== Putative cationic amino acid transporter (SLC7A14) in Sus scrofa ==

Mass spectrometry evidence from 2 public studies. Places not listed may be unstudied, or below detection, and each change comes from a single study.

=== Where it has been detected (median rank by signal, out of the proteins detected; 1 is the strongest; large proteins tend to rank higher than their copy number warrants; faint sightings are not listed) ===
pituitary gland	no. 1600 of 6400 (1 study)
caudate nucleus	no. 1900 of 5100 (1 study)
cerebral cortex	no. 2700 of 4600 (1 study)